**PC 18:0_16:1**

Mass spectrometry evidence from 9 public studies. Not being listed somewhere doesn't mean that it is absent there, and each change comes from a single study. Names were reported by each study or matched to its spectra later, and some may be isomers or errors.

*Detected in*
* blood plasma (Homo sapiens) [2 studies]
* blood serum (Homo sapiens) [1 study]
* umbilical cord blood plasma (Homo sapiens) [1 study]
* U2OS cells (Homo sapiens) [1 study]
* bone marrow-derived macrophages (Mus musculus) [1 study]
* liver (Mus musculus) [1 study]
* white adipose tissue (Myotis lucifugus) [1 study]

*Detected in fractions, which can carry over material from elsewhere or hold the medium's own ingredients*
* skeletal muscle, mitochondria (Mus musculus) [1 study]

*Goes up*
* TLR2 ligand (48 h) vs untreated [bone marrow-derived macrophages from male C57BL/6J mice]: 3× (n=4)
* TLR3 ligand (48 h) vs untreated [bone marrow-derived macrophages from male C57BL/6J mice]: 1.7× (n=4)
* TLR4 ligand (48 h) vs untreated [bone marrow-derived macrophages from male C57BL/6J mice]: 2.5× (n=4)
* TLR7 ligand (48 h) vs untreated [bone marrow-derived macrophages from male C57BL/6J mice]: 5.7× (n=4); this study has 5 more such comparisons
* TLR7 ligand (24 h) vs untreated [bone marrow-derived macrophages differentiated in culture from C57BL/6J mice]: 1.8× (n=4)
* TLR9 ligand (24 h) vs untreated [bone marrow-derived macrophages differentiated in culture from C57BL/6J mice]: 1.6× (n=4)
* TLR2 ligand (48 h) vs untreated [bone marrow-derived macrophages differentiated in culture from C57BL/6J mice]: 2.8× (n=4)
* TLR4 ligand (48 h) vs untreated [bone marrow-derived macrophages differentiated in culture from C57BL/6J mice]: 1.8× (n=4); this study has 2 more such comparisons
* TLR2 ligand (48 h) vs untreated, wild type [bone marrow-derived macrophages from C57BL/6J mice]: 3.6× (n=4)
* TLR4 ligand (48 h) vs untreated, wild type [bone marrow-derived macrophages from C57BL/6J mice]: 2.7× (n=4)
* TLR2 ligand (48 h) vs untreated, TRIF knockout [bone marrow-derived macrophages from C57BL/6J mice]: 3.3× (n=4)
* TLR3 ligand (48 h) vs untreated, TRIF knockout [bone marrow-derived macrophages from C57BL/6J mice]: 2.9× (n=4)
* TLR4 ligand (48 h) vs untreated, TRIF knockout [bone marrow-derived macrophages from C57BL/6J mice]: 3.3× (n=3)
* TLR2 ligand (48 h) vs untreated [bone marrow-derived macrophages from C57BL/6J mice]: 3.3× (n=4)
* TLR3 ligand (48 h) vs untreated [bone marrow-derived macrophages from C57BL/6J mice]: 1.6× (n=4)
* TLR4 ligand (48 h) vs untreated [bone marrow-derived macrophages from C57BL/6J mice]: 3.4× (n=4)
* TLR7 ligand (48 h) vs untreated [bone marrow-derived macrophages from C57BL/6J mice]: 4.8× (n=4); this study has 2 more such comparisons
* TLR3 ligand vs untreated [bone marrow-derived macrophages from C57BL/6J mice, wild-type]: 1.5× (n=4)
* TLR4 ligand vs untreated [bone marrow-derived macrophages from C57BL/6J mice, wild-type]: 4.1× (n=4)
* TLR4 ligand plus interferon-gamma vs untreated [bone marrow-derived macrophages from C57BL/6J mice, wild-type]: 2.8× (n=4)
* interferon-gamma vs untreated, in IFNAR knockout cells [bone marrow-derived macrophages from C57BL/6J mice, IFNAR knockout]: 1.5× (n=4); this study has 2 more such comparisons
* chronic 10% CCl4 vs olive oil control [liver of adult male mice]: 1.7× (n=6)

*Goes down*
* acetylated LDL preload vs untreated [bone marrow-derived macrophages from male C57BL/6J mice]: 2.2× (n=4)